brp-1 Bypass of Response to Pheromone in yeast, Caenorhabditis elegans [Q9U1S2]

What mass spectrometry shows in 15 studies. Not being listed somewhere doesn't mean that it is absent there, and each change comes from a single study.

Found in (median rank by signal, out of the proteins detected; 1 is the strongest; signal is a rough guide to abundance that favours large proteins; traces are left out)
  whole organism  #1500 of 4500 (5 studies, 470 to 2400)
  adult worm  #1000 of 1900 (1 study)
  whole worm  #940 of 1400 (1 study)
  young adult  #2100 of 5400 (1 study)
  whole body  #2200 of 5100 (4 studies, 1500 to 2600)
  whole animal  #2800 of 5200 (2 studies, 2700 to 3000)

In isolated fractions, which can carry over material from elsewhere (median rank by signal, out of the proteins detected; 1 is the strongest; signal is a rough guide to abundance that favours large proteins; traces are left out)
  whole animal, polysomes  #590 of 2900 (1 study)

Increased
  adult day 10 vs adult day 1, in single whole adult Caenorhabditis elegans worms: 5.8× (n=10)
  adult day 5 vs adult day 1, in single whole adult Caenorhabditis elegans worms: 3.5× (n=11)
  adult day 10 vs adult day 5, in single whole adult Caenorhabditis elegans worms: 1.5× (n=10)
  mobility class C vs mobility class B, in single whole aged Caenorhabditis elegans worms: 1.5× (n=10)
  UV-B (60 mJ/cm2, 6 h) vs mock treatment, in whole L1 larvae of Caenorhabditis elegans (wild type N2): 1.5× (n=5)
  day 6 vs day 0, wild type, in insoluble protein aggregates from Caenorhabditis elegans: 9.5× (n=3)
  day 5 vs day 1 of adulthood, wild type, in whole adult C. elegans worms: 2× (n=4)
  day 15 vs day 1 of adulthood, wild type, in whole adult C. elegans worms: 3.6× (n=4)
  adult day 12 vs adult day 2, both control RNAi, in whole adult Caenorhabditis elegans worms fed E. coli HT115: 2.3× (n=5)